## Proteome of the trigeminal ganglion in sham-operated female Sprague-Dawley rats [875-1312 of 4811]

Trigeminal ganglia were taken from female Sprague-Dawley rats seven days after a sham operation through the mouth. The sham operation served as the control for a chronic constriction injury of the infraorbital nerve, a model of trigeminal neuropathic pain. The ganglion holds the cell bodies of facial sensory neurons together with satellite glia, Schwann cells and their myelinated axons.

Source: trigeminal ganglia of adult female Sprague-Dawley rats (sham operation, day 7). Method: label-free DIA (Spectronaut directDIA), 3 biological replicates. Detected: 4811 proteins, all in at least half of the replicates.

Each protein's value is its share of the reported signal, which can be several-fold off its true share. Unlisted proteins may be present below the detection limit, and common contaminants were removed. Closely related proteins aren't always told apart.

Eef1b2 (Elongation factor 1-beta): 0.017%; Ap1b1 (AP complex subunit beta): 0.017%; Aldh1a1 (Aldehyde dehydrogenase 1A1): 0.017%; Hmox2 (Heme oxygenase 2): 0.017%; Nqo1 (NAD(P)H dehydrogenase [quinone] 1): 0.017%; Ppp1r7 (Protein phosphatase 1 regulatory subunit 7): 0.017%; Ak3 (GTP:AMP phosphotransferase AK3, mitochondrial): 0.017%; Uso1 (General vesicular transport factor p115): 0.017%; Pepd (Xaa-Pro dipeptidase): 0.017%; Lama1 (Basement membrane-specific heparan sulfate proteoglycan core protein): 0.017%; Mapre1 (Microtubule-associated protein RP/EB family member 1): 0.017%; Rpl22 (Large ribosomal subunit protein eL22): 0.017%; Myo6 (Unconventional myosin-VI): 0.017%; Fyn (Tyrosine-protein kinase): 0.017%; Crip2 (Cysteine-rich protein 2): 0.017%; Eif4a1 (RNA helicase): 0.017%; Tmed10 (Transmembrane emp24 domain-containing protein 10): 0.017%; Tagln (Transgelin): 0.017%; Napg (Gamma-soluble NSF attachment protein): 0.017%.
Cldn19 (Claudin-19): 0.016%; Tpm3 (Tropomyosin alpha-3 chain): 0.016%; Pdia4 (Protein disulfide-isomerase A4): 0.016%; Eif1b (Eukaryotic translation initiation factor 1B): 0.016%; Ppp3ca (Protein phosphatase 3 catalytic subunit alpha): 0.016%; Capn1 (Calpain-1 catalytic subunit): 0.016%; Ddx1 (ATP-dependent RNA helicase DDX1): 0.016%; Itpa (Inosine triphosphate pyrophosphatase): 0.016%; Rdx (Radixin): 0.016%; Pls1 (Plastin 1): 0.016%; Dnaja2 (DnaJ homolog subfamily A member 2): 0.016%; Aak1 (AP2-associated protein kinase 1): 0.016%; Gpx4 (Phospholipid hydroperoxide glutathione peroxidase): 0.016%; Hprt1 (Hypoxanthine-guanine phosphoribosyltransferase): 0.016%; Rab14 (Ras-related protein Rab-14): 0.016%; Cntnap1 (Contactin-associated protein 1): 0.016%; Atp6v1c1 (V-type proton ATPase subunit C 1): 0.016%; Arpc1a (Actin-related protein 2/3 complex subunit 1A): 0.016%; Apoa1 (Apolipoprotein A-I): 0.016%.
Rpl31 (Large ribosomal subunit protein eL31): 0.016%; Rnpep (Aminopeptidase B): 0.016%; Gclm (Glutamate--cysteine ligase regulatory subunit): 0.016%; Kcnab2 (Voltage-gated potassium channel subunit beta-2): 0.016%; Cat (Catalase): 0.016%; Oat (Ornithine aminotransferase, mitochondrial): 0.016%; Myo5a (Unconventional myosin-Va): 0.016%; Pcp4 (Calmodulin regulator protein PCP4): 0.016%; Cisd1 (CDGSH iron-sulfur domain-containing protein 1): 0.016%; Map2k4 (Dual specificity mitogen-activated protein kinase kinase 4): 0.016%; Lap3 (Cytosol aminopeptidase): 0.016%; Rpl18a (Large ribosomal subunit protein eL20): 0.016%; Fgb (Fibrinogen beta chain): 0.016%; Ppp3r1 (Calcineurin subunit B type 1): 0.016%; A0A8L2R8V9: 0.016%; Blvra (Biliverdin reductase A): 0.016%; Samm50 (Sorting and assembly machinery component 50 homolog): 0.016%; Gfus (GDP-L-fucose synthase): 0.016%; Ddx3x (RNA helicase): 0.016%.
Cadm2 (Cell adhesion molecule 2): 0.016%; Rab23 (Ras-related protein Rab-23): 0.016%; Rpl7a (Large ribosomal subunit protein eL8): 0.016%; Rtca (RNA 3'-terminal phosphate cyclase): 0.016%; Cse1l (Exportin-2): 0.016%; Pgp (Glycerol-3-phosphate phosphatase): 0.016%; Atp6v1f (V-type proton ATPase subunit F): 0.016%; Chchd3 (Coiled-coil-helix-coiled-coil-helix domain containing 3): 0.016%; Dctn3 (Dynactin 3-like 1): 0.016%; Pak2 (Serine/threonine-protein kinase PAK 2): 0.016%; Rpn2 (Dolichyl-diphosphooligosaccharide--protein glycosyltransferase subunit 2): 0.015%; Dynlrb1 (Dynein light chain roadblock-type 1): 0.015%; Cab39l (Calcium binding protein 39-like): 0.015%; Ttc1 (Tetratricopeptide repeat protein 1): 0.015%; Snd1 (Staphylococcal nuclease domain-containing protein 1): 0.015%; Pa2g4 (Proliferation-associated protein 2G4): 0.015%; Rab5c (small monomeric GTPase): 0.015%; Strap (Serine-threonine kinase receptor-associated protein): 0.015%; Echdc1 (Ethylmalonyl-CoA decarboxylase): 0.015%.
Atxn10 (Ataxin-10): 0.015%; Snx5 (Sorting nexin-5): 0.015%; Jup (Junction plakoglobin): 0.015%; Cap2 (Adenylyl cyclase-associated protein 2): 0.015%; Focad (Focadhesin): 0.015%; Uqcrq (Cytochrome b-c1 complex subunit 8): 0.015%; Ipo5 (Importin 5): 0.015%; Rcn1 (Reticulocalbin-1): 0.015%; Flna (Filamin A): 0.015%; Cbs (Cystathionine beta-synthase): 0.015%; Tagln2 (Transgelin-2): 0.015%; Flnc (Filamin-C): 0.015%; Napb (Beta-soluble NSF attachment protein): 0.015%; Grb2 (Growth factor receptor-bound protein 2): 0.015%; Nmt1 (Glycylpeptide N-tetradecanoyltransferase 1): 0.015%; Psmd14 (Proteasome (Prosome, macropain) 26S subunit, non-ATPase, 14): 0.015%; Ndufs5 (NADH dehydrogenase [ubiquinone] iron-sulfur protein 5): 0.015%; Iars1 (Isoleucine--tRNA ligase, cytoplasmic): 0.015%; Aqp4 (Aquaporin-4): 0.015%.
Gstk1 (Glutathione S-transferase kappa 1): 0.015%; Agpat4 (1-acyl-sn-glycerol-3-phosphate acyltransferase delta): 0.015%; Snx12 (Sorting nexin 12): 0.015%; Sarm1 (NAD(+) hydrolase SARM1): 0.015%; Hmgb1 (High mobility group protein B1): 0.015%; Prps1 (Ribose-phosphate pyrophosphokinase 1): 0.015%; Cdc37 (Hsp90 co-chaperone Cdc37): 0.015%; Pacsin1 (Protein kinase C and casein kinase substrate in neurons protein 1): 0.015%; Snx4 (Sorting nexin-4): 0.015%; Cst3 (Cystatin-C): 0.015%; Strbp (Spermatid perinuclear RNA-binding protein): 0.015%; Oxsr1 (Serine/threonine-protein kinase OSR1): 0.015%; Sorbs1 (Sorbin and SH3 domain containing 1): 0.015%; Nckap1 (Nck-associated protein 1): 0.015%; Crk (Adapter molecule crk): 0.015%; Dctn1 (Dynactin subunit 1): 0.015%; Drp2 (Dystrophin-related protein 2): 0.015%; Plpbp (Pyridoxal phosphate homeostasis protein): 0.015%; Kif1a (Kinesin-like protein KIF1A): 0.015%.
Acot2 (Acyl-coenzyme A thioesterase 2, mitochondrial): 0.015%; Psmc5 (26S proteasome regulatory subunit 8): 0.015%; Vars1 (Valine--tRNA ligase): 0.014%; Tjp1 (Tight junction protein ZO-1): 0.014%; Farp2 (FERM, ARHGEF and pleckstrin domain-containing protein 2): 0.014%; Sugt1 (Protein SGT1 homolog): 0.014%; Ube2d3 (Ubiquitin-conjugating enzyme E2 D3): 0.014%; Eif5a (Eukaryotic translation initiation factor 5A-1): 0.014%; Guk1 (Guanylate kinase): 0.014%; Psma3 (Proteasome subunit alpha type-3): 0.014%; Rps3a (Small ribosomal subunit protein eS1): 0.014%; Plcl1 (Inactive phospholipase C-like protein 1): 0.014%; Acsbg1 (Long-chain-fatty-acid--CoA ligase ACSBG1): 0.014%; Hint3 (Adenosine 5'-monophosphoramidase HINT3): 0.014%; Rpl6 (Large ribosomal subunit protein eL6): 0.014%; Cadm1 (Cell adhesion molecule 1): 0.014%; Dtna (Dystrobrevin): 0.014%; Pnpo (Pyridoxine-5'-phosphate oxidase): 0.014%; Cntf (Ciliary neurotrophic factor): 0.014%.
Gsr (Glutathione reductase): 0.014%; Srsf7 (Serine and arginine rich splicing factor 7): 0.014%; Sdhb (Succinate dehydrogenase [ubiquinone] iron-sulfur subunit, mitochondrial): 0.014%; Slc25a20 (Mitochondrial carnitine/acylcarnitine carrier protein): 0.014%; Mesd (LRP chaperone MESD): 0.014%; Gps1 (G protein pathway suppressor 1): 0.014%; Clip2 (CAP-GLY domain containing linker protein 2): 0.014%; Actbl2 (Actin, beta-like 2): 0.014%; Fermt2 (FERM domain containing kindlin 2): 0.014%; Apoo (MICOS complex subunit): 0.014%; Dnajc6 (Auxilin): 0.014%; Acyp1 (acylphosphatase): 0.014%; Naxe (NAD(P)H-hydrate epimerase): 0.014%; Fabp3 (Fatty acid-binding protein, heart): 0.014%; Slc25a22 (Mitochondrial glutamate carrier 1): 0.014%; Rpl23a (Large ribosomal subunit protein uL23): 0.014%; Ctbp2 (C-terminal-binding protein 2): 0.014%; Etfdh (Electron transfer flavoprotein-ubiquinone oxidoreductase, mitochondrial): 0.014%; Gjb1 (Gap junction beta-1 protein): 0.014%.
Dmtn (Dematin): 0.014%; Dbnl (Drebrin-like protein): 0.014%; Basp1 (Brain acid soluble protein 1): 0.014%; Adk (Adenosine kinase): 0.014%; Psmd9 (26S proteasome non-ATPase regulatory subunit 9): 0.014%; Gpr37l1 (G-protein coupled receptor 37-like 1): 0.014%; Twf1 (Twinfilin-1): 0.014%; Esyt1 (Extended synaptotagmin-1): 0.014%; Sntb1 (Beta-1-syntrophin): 0.014%; Ist1 (IST1 homolog): 0.014%; Slc7a5 (Large neutral amino acids transporter small subunit 1): 0.013%; Psmd5 (26S proteasome non-ATPase regulatory subunit 5): 0.013%; Mt-nd1 (NADH-ubiquinone oxidoreductase chain 1): 0.013%; Ndufs8 (NADH dehydrogenase [ubiquinone] iron-sulfur protein 8, mitochondrial): 0.013%; Slc25a13 (Electrogenic aspartate/glutamate antiporter SLC25A13, mitochondrial): 0.013%; Dhx9 (ATP-dependent RNA helicase A): 0.013%; Fus (Fus RNA binding protein): 0.013%; Rala (Ras-related protein Ral-A): 0.013%; Nudt5 (ADP-sugar pyrophosphatase): 0.013%.
Aldh4a1 (Delta-1-pyrroline-5-carboxylate dehydrogenase, mitochondrial): 0.013%; Cadps (Calcium dependent secretion activator): 0.013%; Fkbp3 (peptidylprolyl isomerase): 0.013%; Tpm1 (Tropomyosin 1): 0.013%; Vps29 (Vacuolar protein sorting-associated protein 29): 0.013%; Kiaa0930 (KIAA0930 homolog): 0.013%; Aco1 (Aconitase 1): 0.013%; Acadsb (Short/branched chain specific acyl-CoA dehydrogenase, mitochondrial): 0.013%; Trim2 (Tripartite motif-containing protein 2): 0.013%; Pdlim1 (PDZ and LIM domain protein 1): 0.013%; Vps26a (Vacuolar protein sorting-associated protein 26A): 0.013%; Elavl1 (ELAV-like protein 1): 0.013%; Naca (Nascent polypeptide associated complex subunit alpha): 0.013%; Pmm2 (Phosphomannomutase): 0.013%; Nek7 (Serine/threonine-protein kinase Nek7): 0.013%; Rps27 (Small ribosomal subunit protein eS27): 0.013%; Igh-1a (Ig gamma-2B chain C region): 0.013%; Ttr (Transthyretin): 0.013%; Cdk18 (Cyclin-dependent kinase 18): 0.013%.
Serpina3c (Serine (or cysteine) proteinase inhibitor, clade A, member 3C): 0.013%; Adam23 (ADAM metallopeptidase domain 23): 0.013%; Rps21 (Small ribosomal subunit protein eS21): 0.013%; Tfg (Trafficking from ER to golgi regulator): 0.013%; Atad1 (Outer mitochondrial transmembrane helix translocase): 0.013%; Snap91 (Synaptosome associated protein 91): 0.013%; Prep (Prolyl endopeptidase): 0.013%; Flot2 (Flotillin-2): 0.013%; Gstm7 (Glutathione S-transferase Mu 7): 0.013%; Clasp1 (Cytoplasmic linker associated protein 1): 0.013%; Lysmd2 (LysM and putative peptidoglycan-binding domain-containing protein 2): 0.013%; Hspa1a/Hspa1b (Heat shock 70 kDa protein 1A): 0.013%; Rab4b (Ras-related protein Rab-4B): 0.013%; Dip2b (Disco-interacting protein 2 homolog B): 0.013%; Pmpcb (Mitochondrial-processing peptidase subunit beta): 0.013%; Oxct1 (Succinyl-CoA:3-ketoacid coenzyme A transferase 1, mitochondrial): 0.013%; A0A8I6A8X0: 0.013%; Sumo3 (Small ubiquitin-related modifier 3): 0.013%; Pgls (6-phosphogluconolactonase): 0.013%.
Eci2 (Enoyl-CoA delta isomerase 2): 0.013%; Sgta (Small glutamine-rich tetratricopeptide repeat-containing protein alpha): 0.013%; Plg (Plasminogen): 0.013%; A0A8I5ZQN1: 0.013%; Ctnna1 (Catenin alpha-1): 0.013%; Stt3a (Dolichyl-diphosphooligosaccharide--protein glycosyltransferase subunit STT3A): 0.013%; Znrd2 (Zinc ribbon domain containing 2): 0.013%; Rpl27 (Large ribosomal subunit protein eL27): 0.013%; Prkacb (cAMP-dependent protein kinase catalytic subunit beta): 0.013%; Arpc5 (Actin-related protein 2/3 complex subunit 5): 0.013%; Ass1 (Argininosuccinate synthase): 0.013%; Coro1b (Coronin): 0.013%; Khsrp (Far upstream element-binding protein 2): 0.013%; Map7d2 (MAP7 domain-containing protein 2): 0.012%; Kctd12 (Potassium channel tetramerization domain containing 12): 0.012%; Gng3 (Guanine nucleotide-binding protein subunit gamma): 0.012%; Map2k1 (Dual specificity mitogen-activated protein kinase kinase 1): 0.012%; Psmf1 (Proteasome inhibitor PI31 subunit): 0.012%; Fntb (Protein farnesyltransferase subunit beta): 0.012%.
Xpnpep1 (X-prolyl aminopeptidase 1): 0.012%; Sfpq (Splicing factor proline/glutamine rich (Polypyrimidine tract binding protein associated)): 0.012%; Fabp4 (Fatty acid-binding protein, adipocyte): 0.012%; A0A8I6A222: 0.012%; Plekhb1 (Plekhb1 protein): 0.012%; Nptn (Neuroplastin): 0.012%; Mt-atp8 (ATP synthase F(0) complex subunit 8): 0.012%; Abhd12 (Lysophosphatidylserine lipase ABHD12): 0.012%; Lrpprc (Leucine-rich PPR motif-containing protein, mitochondrial): 0.012%; Rps10 (Small ribosomal subunit protein eS10): 0.012%; Acss2 (Propionate--CoA ligase): 0.012%; Map4k4 (non-specific serine/threonine protein kinase): 0.012%; Sord (Sorbitol dehydrogenase): 0.012%; Eif2s2 (Eukaryotic translation initiation factor 2 subunit 2): 0.012%; Dip2c (Disco-interacting protein 2 homolog C): 0.012%; Eif3c (Eukaryotic translation initiation factor 3 subunit C): 0.012%; Copb1 (Coatomer subunit beta): 0.012%; Dbn1 (Drebrin): 0.012%; Ap1g1 (AP-1 complex subunit gamma): 0.012%.
Tpt1 (Translationally-controlled tumor protein): 0.012%; Cpq (Carboxypeptidase Q): 0.012%; Tbc1d17 (TBC1 domain family member 17): 0.012%; Anxa1 (Annexin A1): 0.012%; Sort1 (Sortilin): 0.012%; AABR07060872.1 (Ig-like domain-containing protein): 0.012%; Gca (Grancalcin): 0.012%; A0A8I6A5Y0: 0.012%; Dad1 (Dolichyl-diphosphooligosaccharide--protein glycosyltransferase subunit DAD1): 0.012%; Asah1 (Acid ceramidase): 0.012%; Rpl19 (Large ribosomal subunit protein eL19): 0.012%; Ech1 (Delta(3,5)-Delta(2,4)-dienoyl-CoA isomerase, mitochondrial): 0.012%; Art3 (NAD(P)(+)--arginine ADP-ribosyltransferase): 0.012%; Oga (Protein O-GlcNAcase): 0.012%; Mat2b (Methionine adenosyltransferase 2 subunit beta): 0.012%; Serpinb1a (Leukocyte elastase inhibitor A): 0.012%; Nedd4 (E3 ubiquitin-protein ligase NEDD4): 0.012%; Dym (Dymeclin): 0.012%; Rps11 (Small ribosomal subunit protein uS17): 0.012%.
Vps4a (Vacuolar protein sorting-associated protein 4A): 0.012%; Ephx1 (Epoxide hydrolase 1): 0.012%; Ppp1cc (Serine/threonine-protein phosphatase PP1-gamma catalytic subunit): 0.012%; Psmd3 (26S proteasome non-ATPase regulatory subunit 3): 0.012%; Ppp2r2a (Serine/threonine-protein phosphatase 2A 55 kDa regulatory subunit B alpha isoform): 0.012%; Plpp3 (Phospholipid phosphatase 3): 0.012%; Purb (Transcriptional regulator protein Pur-beta): 0.012%; F2 (Prothrombin): 0.012%; Fnbp1 (Formin-binding protein 1): 0.012%; Prepl (Prolyl endopeptidase-like): 0.012%; Cast (Calpastatin): 0.012%; Itih4 (Inter-alpha-trypsin inhibitor heavy chain 4): 0.012%; Gnb4 (Guanine nucleotide-binding protein subunit beta-4): 0.012%; Ckap5 (Cytoskeleton-associated protein 5): 0.012%; Cttn (Src substrate cortactin): 0.012%; Tns1 (Tensin 1): 0.012%; Cnrip1 (CB1 cannabinoid receptor-interacting protein 1): 0.012%; Ruvbl2 (RuvB-like helicase): 0.011%; Them6 (Protein THEM6): 0.011%.
Ca14 (Carbonic anhydrase 14): 0.011%; Stxbp3 (Syntaxin binding protein 3): 0.011%; Eif3j (Eukaryotic translation initiation factor 3 subunit J): 0.011%; Aimp1 (Aminoacyl tRNA synthetase complex-interacting multifunctional protein 1): 0.011%; Ubxn1 (UBX domain-containing protein 1): 0.011%; Rab10 (small monomeric GTPase): 0.011%; Itga7 (Integrin alpha-7): 0.011%; Mtarc2 (Mitochondrial amidoxime reducing component 2): 0.011%; Ccar2 (Cell cycle and apoptosis regulator 2): 0.011%; Eprs1 (Bifunctional glutamate/proline--tRNA ligase): 0.011%; Rpl9 (Large ribosomal subunit protein uL6): 0.011%; Srcin1 (SRC kinase signaling inhibitor 1): 0.011%; Myo1b (Unconventional myosin-Ib): 0.011%; Alg2 (Alpha-1,3/1,6-mannosyltransferase ALG2): 0.011%; Mpst (3-mercaptopyruvate sulfurtransferase): 0.011%; Rem2 (GTP-binding protein REM 2): 0.011%; Ndufb4 (NADH dehydrogenase [ubiquinone] 1 beta subcomplex subunit 4): 0.011%; Kif5c (Kinesin heavy chain isoform 5C): 0.011%; Dclk1 (Serine/threonine-protein kinase DCLK1): 0.011%.
Fis1 (Mitochondrial fission 1 protein): 0.011%; Rps6ka3 (non-specific serine/threonine protein kinase): 0.011%; Dcxr (L-xylulose reductase): 0.011%; Ermp1 (Endoplasmic reticulum metallopeptidase 1): 0.011%; Plekha7 (Pleckstrin homology domain containing A7): 0.011%; Rras (Ras-related protein R-Ras): 0.011%; Lsm3 (U6 snRNA-associated Sm-like protein LSm3): 0.011%; Dtd1 (D-aminoacyl-tRNA deacylase): 0.011%; Stx7 (Syntaxin-7): 0.011%; Dnajb1 (DnaJ heat shock protein family (Hsp40) member B1): 0.011%; Eif3a (Eukaryotic translation initiation factor 3 subunit A): 0.011%; Git1 (ARF GTPase-activating protein GIT1): 0.011%; Cops7a (COP9 signalosome subunit 7A): 0.011%; Gart (Trifunctional purine biosynthetic protein adenosine-3): 0.011%; Smap1 (Small ArfGAP 1): 0.011%; Lrrc59 (Leucine-rich repeat-containing protein 59): 0.011%; Hsd17b12 (Very-long-chain 3-oxoacyl-CoA reductase): 0.011%; Rpl13 (Large ribosomal subunit protein eL13): 0.011%; Pfkl (ATP-dependent 6-phosphofructokinase, liver type): 0.011%.
Rps7 (Small ribosomal subunit protein eS7): 0.011%; Rps26 (Small ribosomal subunit protein eS26): 0.011%; Septin5 (Septin-5): 0.011%; Itpr3 (Inositol 1,4,5-trisphosphate-gated calcium channel ITPR3): 0.011%; Glrx5 (Glutaredoxin-related protein 5, mitochondrial): 0.011%; Ptprd (protein-tyrosine-phosphatase): 0.011%; Gss (Glutathione synthetase): 0.011%; Sbf1 (SET binding factor 1): 0.011%; Farsb (Phenylalanine--tRNA ligase beta subunit): 0.011%; Ctnna2 (Catenin alpha-2): 0.011%; Tango2 (Transport and golgi organization 2 homolog): 0.011%; Srsf4 (Serine and arginine rich splicing factor 4): 0.011%; Epn2 (Epsin 2): 0.011%; Gpd1l (Glycerol-3-phosphate dehydrogenase [NAD(+)]): 0.011%; Coro1a (Coronin-1A): 0.011%; Idh3g (Isocitrate dehydrogenase [NAD] subunit, mitochondrial): 0.011%; Psmd4 (26S proteasome non-ATPase regulatory subunit 4): 0.011%; Ndufs4 (NADH dehydrogenase [ubiquinone] iron-sulfur protein 4, mitochondrial): 0.011%; Wdr44 (WD repeat-containing protein 44): 0.011%.
Rpl32 (Large ribosomal subunit protein eL32): 0.011%; Ssr4 (Translocon-associated protein subunit delta): 0.011%; Pdcd5 (Programmed cell death protein 5): 0.011%; Cnpy2 (Canopy FGF signaling regulator 2): 0.011%; Trim28 (Transcription intermediary factor 1-beta): 0.011%; Syn1 (Synapsin-1): 0.011%; Hnrnph3 (Heterogeneous nuclear ribonucleoprotein H3): 0.011%; Dusp3 (Dual specificity protein phosphatase): 0.011%; Akr7a2 (Aflatoxin B1 aldehyde reductase member 2): 0.011%; Bcat2 (Branched-chain-amino-acid aminotransferase, mitochondrial): 0.011%; Galk1 (Galactokinase): 0.011%; Psmd13 (26S proteasome non-ATPase regulatory subunit 13): 0.011%; Gabarapl1 (Gamma-aminobutyric acid receptor-associated protein-like 1): 0.011%; Kif13b (Kinesin family member 13B): 0.011%; Rabggta (Geranylgeranyl transferase type-2 subunit alpha): 0.011%; Sec24c (SEC24 homolog C, COPII coat complex component): 0.011%; Ndrg4 (Protein NDRG4): 0.011%; Ndufb5 (NADH dehydrogenase [ubiquinone] 1 beta subcomplex subunit 5, mitochondrial): 0.011%; Clasp2 (Cytoplasmic linker associated protein 2): 0.011%.
Tmem65 (Transmembrane protein 65): 0.011%; Psmb4 (Proteasome subunit beta type-4): 0.011%; Ncan (Neurocan core protein): 0.011%; Msra (Mitochondrial peptide methionine sulfoxide reductase): 0.011%; P20759 (Ig gamma-1 chain C region): 0.011%; Sult4a1 (Sulfotransferase 4A1): 0.011%; Rps17 (Small ribosomal subunit protein eS17): 0.011%; Letm1 (Mitochondrial proton/calcium exchanger protein): 0.011%; Hdlbp (Vigilin): 0.011%; Dst (Dystonin): 0.011%; Eef1a2 (Elongation factor 1-alpha 2): 0.011%; Lars1 (Leucine--tRNA ligase, cytoplasmic): 0.011%; Agt (Angiotensinogen): 0.011%; Dao (D-amino-acid oxidase): 0.011%; Arf5 (ADP-ribosylation factor 5): 0.011%; Nedd8 (Ubiquitin-like protein NEDD8): 0.011%; Hsdl2 (Hydroxysteroid dehydrogenase-like protein 2): 0.011%; Sparc (SPARC): 0.011%; Osbpl1a (Oxysterol-binding protein-related protein 1): 0.011%.
Pcbp3 (Poly(rC) binding protein 3): 0.011%; Gdap1 (Ganglioside-induced differentiation-associated protein 1): 0.011%; Hnrnpul2 (Heterogeneous nuclear ribonucleoprotein U-like 2): 0.011%; Psmc4 (26S proteasome regulatory subunit 6B): 0.011%; Tmt1a (Thiol methyltransferase 1A): 0.011%; Mvk (Mevalonate kinase): 0.011%; Wasl (Actin nucleation-promoting factor WASL): 0.011%; Uap1 (UDP-N-acetylglucosamine pyrophosphorylase 1): 0.011%; Hagh (Hydroxyacylglutathione hydrolase, mitochondrial): 0.011%; Actr10 (Actin related protein 10): 0.011%; Nebl (Lasp-2): 0.011%; Zyx (Zyxin): 0.011%; Prune1 (Exopolyphosphatase PRUNE1): 0.011%; Tpd52l2 (Tumor protein D54): 0.01%; Fgg (Fibrinogen gamma chain): 0.01%; Lsamp (Limbic system-associated membrane protein): 0.01%; Qars1 (Glutamine--tRNA ligase): 0.01%; Ctnnb1 (Catenin beta-1): 0.01%; Tspan8 (Tetraspanin): 0.01%.
Tmx2 (Thioredoxin-related transmembrane protein 2): 0.01%; A0A8I6A5U2: 0.01%; Gprc5b (G protein-coupled receptor, class C, group 5, member B): 0.01%; Uba6 (Ubiquitin-like modifier-activating enzyme 6): 0.01%; Farp1 (FERM, ARHGEF and pleckstrin domain-containing protein 1): 0.01%; Limch1 (LIM and calponin homology domains 1): 0.01%; Pcyt2 (Ethanolamine-phosphate cytidylyltransferase): 0.01%; Ruvbl1 (RuvB-like 1): 0.01%; Csde1 (Cold shock domain-containing protein E1): 0.01%; Ube3c (Ubiquitin-protein ligase E3C): 0.01%; Phf24 (PHD finger protein 24): 0.01%; Myadm (Myeloid-associated differentiation marker): 0.01%; Gna11 (Guanine nucleotide-binding protein subunit alpha-11): 0.01%; Cpne3 (Copine 3): 0.01%; Adap1 (ArfGAP with dual PH domains 1): 0.01%; Rsu1 (Ras suppressor protein 1): 0.01%; Dlg2 (Disks large homolog 2): 0.01%; Sec31a (Protein transport protein Sec31A): 0.01%; Kcnj10 (ATP-sensitive inward rectifier potassium channel 10): 0.01%.
Cyp51a1 (Lanosterol 14-alpha demethylase): 0.01%; Sirt5 (NAD-dependent protein deacylase sirtuin-5, mitochondrial): 0.01%; Strn3 (Striatin-3): 0.01%; Myo18a (Myosin XVIIIa): 0.01%; Gbe1 (1,4-alpha-glucan branching enzyme): 0.01%; Lrp1 (Prolow-density lipoprotein receptor-related protein 1): 0.01%; Ctsb (Cathepsin B): 0.01%; Rpl27a (Large ribosomal subunit protein uL15): 0.01%; Gla (Alpha-galactosidase): 0.01%; Trap1 (Heat shock protein 75 kDa, mitochondrial): 0.01%; Rtcb (RNA-splicing ligase RtcB homolog): 0.01%; C19h1orf198 (Similar to human chromosome 1 open reading frame 198): 0.01%; Capza1 (F-actin-capping protein subunit alpha-1): 0.01%; Lancl2 (LanC-like protein 2): 0.01%; Ndufa7 (NADH dehydrogenase [ubiquinone] 1 alpha subcomplex subunit 7): 0.01%; Dclk2 (Serine/threonine-protein kinase DCLK2): 0.01%; Ppp2r5e (Serine/threonine-protein phosphatase 2A 56 kDa regulatory subunit): 0.01%; Cdipt (CDP-diacylglycerol--inositol 3-phosphatidyltransferase): 0.01%; Col12a1 (Collagen type XII alpha 1 chain): 0.01%.
Appl1 (Adaptor protein, phosphotyrosine interacting with PH domain and leucine zipper 1): 0.01%.